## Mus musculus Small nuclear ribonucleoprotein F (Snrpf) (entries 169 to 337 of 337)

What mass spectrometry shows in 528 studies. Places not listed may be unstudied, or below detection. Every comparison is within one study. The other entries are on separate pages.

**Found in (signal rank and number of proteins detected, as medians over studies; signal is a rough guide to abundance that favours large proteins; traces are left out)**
• lung fibroblasts — rank 2400 of 7100 (1 study)
• glomerular endothelial cells — rank 1800 of 4000 (1 study)
• distal colon — rank 2200 of 6000 (1 study)
• LM3 cells — rank 2200 of 5800 (1 study)
• glomerulus — rank 1800 of 4200 (3 studies, 230 to 2400)
• brain endothelial cells — rank 2200 of 5800 (2 studies, 1500 to 2900)
• Pfa1 embryonic fibroblasts — rank 1500 of 2800 (1 study)
• granulosa cells — rank 1600 of 3200 (1 study)
• spermatocytes — rank 2400 of 7000 (1 study)
• proximal colon — rank 2200 of 5900 (1 study)
• blood basophils — rank 1800 of 3700 (1 study)
• ear dermis — rank 1300 of 2000 (1 study)
• cortical thymic epithelial cells — rank 1600 of 2900 (1 study)
• striatum — rank 2300 of 6100 (4 studies, 1800 to 4100)
• peritoneal exudate cells — rank 2100 of 4700 (1 study)
• iKras PDAC cells — rank 2200 of 5100 (1 study)
• glomeruli — rank 3000 of 9700 (1 study)
• astrocytes — rank 2500 of 6800 (2 studies, 1100 to 3900)
• brown adipose tissue — rank 2100 of 4600 (5 studies, 1500 to 2400)
• motor cortex — rank 1400 of 2100 (1 study)
• left atrium — rank 2300 of 5500 (1 study)
• heart — rank 2200 of 4900 (9 studies, middle half 1900 to 2600)
• liver sinusoidal endothelial cells — rank 2500 of 6500 (1 study)
• paw skin — rank 2600 of 6900 (2 studies, 2100 to 3000)
• 3T3-L1 adipocytes — rank 1700 of 3000 (1 study)
• forepaw — rank 1800 of 3500 (1 study)
• NSC-34 cells — rank 2500 of 6300 (1 study)
• liver — rank 2300 of 5300 (49 studies, middle half 1800 to 2900)
• right atrium — rank 2300 of 5500 (1 study)
• podocytes — rank 1900 of 3500 (1 study)
• cortex — rank 1900 of 3400 (2 studies, 1700 to 2100)
• C2C12 cells — rank 2500 of 6100 (2 studies, 790 to 4200)
• LLC cells — rank 2400 of 5500 (1 study)
• activated B cells — rank 2900 of 7800 (2 studies, 1400 to 4400)
• AML12 cells — rank 2100 of 4100 (3 studies, 1600 to 2200)
• Th17 cells — rank 2200 of 4600 (2 studies, 1100 to 3300)
• mesangial cells — rank 1900 of 3500 (1 study)
• brain — rank 2400 of 5600 (21 studies, middle half 1600 to 3500)
• peritoneal macrophages — rank 2700 of 6800 (1 study)
• immortalized macrophages — rank 2300 of 4900 (1 study)
• alveolar macrophages — rank 2100 of 4000 (1 study)
• N9 microglia — rank 2700 of 6300 (1 study)
• aorta — rank 2400 of 4600 (2 studies, 1600 to 3200)
• MII oocytes — rank 2500 of 5200 (2 studies, 1800 to 3300)
• bone marrow monocytes — rank 2300 of 4100 (1 study)
• heart infarct border zone — rank 2000 of 2900 (1 study)
• full-grown oocytes — rank 2100 of 3400 (1 study)
• kidney glomerulus — rank 3400 of 8800 (1 study)
• blood myeloid cells — rank 2800 of 6000 (1 study)
• small intestine — rank 2800 of 6000 (2 studies, 2200 to 3500)
• macrophages — rank 2700 of 5500 (2 studies, 2200 to 3300)
• cerebral cortex — rank 3000 of 6700 (8 studies, middle half 2400 to 4000)
• hippocampus — rank 2700 of 5100 (18 studies, middle half 2100 to 3100)
• reprogrammed hepatocytes — rank 2300 of 3800 (1 study)
• peritoneal mast cells — rank 2600 of 4700 (1 study)
• hippocampal graft (Homo sapiens with Mus musculus) — rank 3400 of 7600 (1 study)
• lymph node T cells — rank 3300 of 7000 (1 study)
• skin fibroblasts — rank 2900 of 5400 (1 study)
• pericytes — rank 2800 of 5000 (1 study)
• cortico-hippocampal neurons — rank 2500 of 3800 (1 study)
• bone marrow inflammatory monocytes — rank 3300 of 6700 (1 study)
• right ventricle — rank 2800 of 4900 (2 studies, 2700 to 3000)
• left ventricle — rank 2900 of 5100 (2 studies, 2900 to 3000)
• soleus muscle — rank 2900 of 4500 (2 studies)
• gonadal white adipocytes — rank 3900 of 7600 (1 study)
• cardiomyocytes — rank 3400 of 5800 (2 studies, 3100 to 3700)
• large intestine — rank 3900 of 7300 (1 study)
• hypothalamus — rank 4000 of 7100 (2 studies, 3800 to 4100)
• MH22a cells — rank 4100 of 6300 (1 study)
• cortical astrocytes — rank 4200 of 6500 (1 study)
• B16 cells — rank 3900 of 5600 (1 study)
• adipose tissue — rank 4500 of 6500 (1 study)
• thalamus — rank 5400 of 8800 (1 study)

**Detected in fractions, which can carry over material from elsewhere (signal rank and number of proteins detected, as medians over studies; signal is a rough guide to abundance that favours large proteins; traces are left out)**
• Engelbreth-Holm-Swarm sarcoma, extracellular matrix — rank 120 of 1600 (1 study)
• liver, pericentric heterochromatin — rank 150 of 2100 (1 study)
• brain, pericentric heterochromatin — rank 200 of 2800 (1 study)
• liver, nucleus — rank 230 of 2800 (1 study)
• brain, nucleus — rank 270 of 3100 (1 study)
• embryonic stem cells, nuclear extract — rank 430 of 3200 (2 studies, 420 to 440)
• Neuro-2a cells, insoluble fraction — rank 210 of 800 (1 study)
• kidney, nuclear extract — rank 700 of 7200 (1 study)
• brain microvessels, microvascular fragments — rank 780 of 9100 (1 study)
• pachytene/diplotene/diakinesis spermatocytes, chromatin — rank 390 of 2000 (1 study)
• forebrain excitatory neurons, nucleus — rank 400 of 2100 (1 study)
• embryonic fibroblasts, chromatin gradient fraction 2 — rank 390 of 1900 (1 study)
• cancer-associated fibroblasts, culture medium — rank 550 of 3400 (1 study)
• embryonic stem cells, chromatin — rank 740 of 6100 (2 studies, 220 to 1300)
• embryonic stem cells, nucleus — rank 750 of 5400 (2 studies, 710 to 790)
• bone marrow, membranes — rank 950 of 8500 (1 study)
• cortical neuron soma, soma — rank 810 of 5800 (1 study)
• liver, nuclear extract — rank 900 of 6500 (1 study)
• lung, nuclear extract — rank 1100 of 7400 (1 study)
• J774 macrophages, light membranes — rank 710 of 3100 (1 study)
• pancreas, soluble fraction — rank 830 of 4000 (1 study)
• bone marrow, cytoplasm — rank 1100 of 7300 (1 study)
• small intestinal epithelial cells, membranes — rank 1100 of 6400 (1 study)
• gonadal white adipocytes, culture medium — rank 1100 of 6900 (1 study)
• hepatic stellate cells, membranes — rank 920 of 3900 (1 study)
• pluripotent stem cells, chromatin — rank 1100 of 5600 (1 study)
• mesothelial cells, membranes — rank 1200 of 6000 (1 study)
• small intestinal epithelial cells, cytosol — rank 1200 of 4900 (1 study)
• bone marrow neutrophils, neutrophil extracellular traps — rank 1200 of 4600 (1 study)
• C2C12 cells, nucleus — rank 1500 of 5800 (1 study)

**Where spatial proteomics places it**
• nucleus, non-chromatin — E14TG2a cells
• nucleus — liver

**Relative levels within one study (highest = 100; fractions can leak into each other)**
• microglia 100, BV-2 cells 69, cultured microglia 26
• paw skin 100, dorsal root ganglion 78, dorsal spinal cord 54, sciatic nerve 25
• cerebellum 100, olfactory bulb 81, hippocampus 70, frontal cortex 64, down to striatum 49
• fractions of 4T1 cells: 2800 g pellet 100, large extracellular vesicles 97, small extracellular vesicles 85, blebbisomes 50, down to motile vesicles 47

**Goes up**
• activated vs naive — primary B cells from mouse lymph nodes — 4.1x (n=3)
• anti-IgM + anti-CD40 + IL-4 (40 h) vs naive — B cells purified from lymph nodes of adult C57BL/6 mice — 2x (n=3)
• anti-IgM + IL-4 (40 h) vs naive — B cells purified from lymph nodes of adult C57BL/6 mice — 1.6x (n=3)
• blastocyst vs full-grown oocyte — blastocysts from C57BL/6J female x PWK/PhJ male mice, cultured in vitro from 8-cell embryos vs full-grown oocytes of C57BL/6J female mice — 4.8x (n=2)
• neonatal vs normal-hearing adult — cochleae of male BALB/c mice vs cochleae of adult male BALB/c mice — 2.3x (n=3)
• lysolecithin lesion at 14 dpi vs no injection — corpus callosum of mice — quantified only in 14 dpi (n=5)
• day 3 vs day 0 of reprogramming, wild-type — mouse embryonic fibroblasts and early iPSC colonies during reprogramming with Yamanaka factors — 1.9x (n=3)
• 72 h vs 0 h — mouse embryonic stem cell-derived gastruloids — 2.2x (n=3)
• 96 h vs 0 h — mouse embryonic stem cell-derived gastruloids — 1.5x (n=3)
• MYC-driven hepatocellular carcinoma (MYC on) vs normal liver (MYC off) — liver of LAP-tTA/tetO-MYC mice — 2.9x (n=9)
• valinomycin vs vehicle — mouse NIH-3T3 fibroblasts — 2x (n=3)
• cycloheximide vs control — mouse NIH/3T3 fibroblasts — 1.7x (n=4)
• smooth muscle-specific LRP1 knockout vs wild type — superior mesenteric artery of 14-week-old mice — quantified only in LRP1 knockout (n=4)

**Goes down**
• Myc knockout vs control — splenic follicular B cells from mice, sorted and activated in culture with anti-IgM and IL-4 for 24 h — 2.4x (n=3)
• voluntary wheel running vs sedentary, male mice at ZT4 — biceps femoris muscle of young mice — 1.6x (n=3)
• mTOR inhibitor (5 days) vs normal E4.5 — single pre-implantation mouse embryos — 2x (n=4)
• Compound 27 Elovl1 inhibitor (7 days) vs vehicle — membrane fraction of bone marrow cells from INR leukemic mice co-cultured with bone marrow endothelial cells — 1.6x (n=3)
• 4 weeks vs 1 week of age — brain of C57BL/6J mice — 1.7x (n=9)
• insulin glargine vs vehicle, in Atm knockout — cerebellum of adult mice — 2.4x (n=3)
• DSS colitis day 80 vs healthy — decellularized extracellular matrix of colon from mice — 2.1x (n=5)
• differentiated enterocyte-like state (Wnt inhibition with IWP-2) vs crypt-like state (Wnt stimulation with CHIR99021) — mini-gut organoids grown from mouse Lgr5+ intestinal stem cells in Matrigel — 1.7x (n=3)
• differentiated (Wnt inhibition, IWP-2) vs crypt-like (Wnt stimulation, CHIR99021) — mini-gut organoids grown in Matrigel from mouse Lgr5+ intestinal stem cells — 1.7x (n=3)
• 4 weeks vs 1 week of age — kidney of C57BL/6J mice — 1.8x (n=10)
• IgE and IL-33 vs untreated — cultured primary mouse mast cells — 1.7x (n=4)
• IL-4 and IL-33 vs untreated — cultured primary mouse mast cells — 1.8x (n=4)
• IgE, IL-4 and IL-33 vs untreated — cultured primary mouse mast cells — 1.8x (n=4)
• osmotic stress (sucrose 450 mosm/L, 24 h) vs control medium, both mock transfected — mouse embryonic fibroblast (MEF) cells — 2x (n=5)
• postnatal day 5 vs day 2 — oocytes isolated from mouse ovaries — 1.8x (n=6)
• cold (5 °C) vs thermoneutral (30 °C), 3 weeks — subcutaneous white adipose tissue of male C57BL/6J mice — 1.6x (n=5)

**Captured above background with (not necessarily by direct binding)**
• poly-dG pull-down vs poly-dA pull-down — biotin-poly-dG (15-mer) pull-downs from brain lysate of 16-week-old C57BL/6J mice vs biotin-poly-dA (15-mer) pull-downs from brain lysate of 16-week-old C57BL/6J mice — 10x (n=2)
• anti-RBM5 mouse antibody pull-down vs no-antibody control, wild type — brain tissue of wild-type and R6/2 Huntington's disease model mice, co-immunoprecipitation — 4.2x (n=4)
• anti-RBM5 rabbit antibody pull-down vs no-antibody control, wild type — brain tissue of wild-type and R6/2 Huntington's disease model mice, co-immunoprecipitation — 3.4x (n=4)
• NET RNA probe pull-down vs FLUC RNA probe pull-down — lysates of differentiated mouse CAD cells — 4.2x (n=4)
• TRAK RNA probe pull-down vs FLUC RNA probe pull-down — lysates of differentiated mouse CAD cells — 5.6x (n=4)
• wild-type Morc3-3xFLAG rescue pull-down vs untagged control pull-down — anti-FLAG pull-downs from crosslinked chromatin of mouse embryonic stem cells — quantified only in Morc3 wt rescue (n=3)
• KLF5 antibody pull-down vs IgG control — anti-KLF5 and control IgG immunoprecipitations from mouse E14 embryonic stem cells — quantified only in ESC KLF5 (n=3)
• TRF2 ChIP vs IgG ChIP — ChIP pull-downs of crosslinked chromatin from mouse liver — 4.1x (n=4)
• TRAK RNA probe pull-down vs FLUC RNA probe pull-down — lysates of differentiated mouse Neuro-2a cells — 4x (n=4)
• Biotin-pd7SK pull-down vs scrambled Biotin-scr control — streptavidin pull-downs with biotinylated RNA oligonucleotides from lysate of mouse NSC-34 cells — 7.7x (n=3)
• double-stranded ISD vs single-stranded ISD DNA — nucleic acid affinity pull-downs from lysates of mouse RAW 264.7 macrophages — 3x (n=4)
• RNA:ISD hybrid vs single-stranded ISD DNA — nucleic acid affinity pull-downs from lysates of mouse RAW 264.7 macrophages — 4x (n=4)
• 5' cap ssRNA vs 5' hydroxyl ssRNA — nucleic acid affinity pull-downs from lysates of mouse RAW 264.7 macrophages — 52x (n=4)
• 5' cap0 ssRNA vs 5' hydroxyl ssRNA — nucleic acid affinity pull-downs from lysates of mouse RAW 264.7 macrophages — 120x (n=4); this study has 2 more such comparisons
• KLF5 antibody pull-down vs IgG control — anti-KLF5 and control IgG immunoprecipitations from mouse trophoblast stem cells — 4x (n=3)

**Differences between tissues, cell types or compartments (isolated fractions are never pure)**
• MoVes vs large EVs — extracellular vesicles from mouse 4T1 breast cancer cells — 2.4x lower (n=3)
• brain capillary fraction vs whole brain lysate — Mus musculus — 2.3x higher (n=4)
• nuclear extract vs cytosolic fraction — fractions of E14 mouse embryonic stem cells — 3.8x higher (n=2)
• Lgr5-high cells vs Lgr5-low cells — Mus musculus — 2.3x higher (n=12)
• nucleus vs whole cell input — mouse neural stem cells — 1.9x higher (n=4)
• pDC vs cDC2 — Mus musculus — 2.4x higher (n=4)
• right atrium vs right ventricle — heart tissue of mice — 1.6x higher (n=3)
• TIS vs parental cell lysate — Mus musculus T-cell blasts — quantified only in CD4 T cells (n=3)
• exosomes vs parental cell lysate — Mus musculus T-cell blasts — 3.6x lower (n=3)
• TIS vs parental cell lysate — Mus musculus T-cell blasts — quantified only in CD8 T cells (n=3)
• exosomes vs parental cell lysate — Mus musculus T-cell blasts — quantified only in CD8 T cells (n=3)
• tendon vs central muscle — soleus muscle of mice, dissected into parts — quantified only in tendon (n=4)
• tendon vs muscle-tendon junction — soleus muscle of mice, dissected into parts — quantified only in tendon (n=4)

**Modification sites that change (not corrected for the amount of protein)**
• S2 phosphorylation (P62307): etoposide (0.5 µM, 4 h) vs untreated — mouse embryonic stem cells grown in SILAC medium — 1.9x higher (n=2)
• S2 phosphorylation (P62307): 450 mOsm/l medium vs 350 mOsm/l control, both at 37 °C — quiescent primary lung fibroblasts from mice, grown to confluence in culture — 1.5x lower (n=2)
• S2 phosphorylation (P62307): 32 °C vs 37 °C, both in 350 mOsm/l medium — quiescent primary lung fibroblasts from mice, grown to confluence in culture — 1.3x lower (n=2)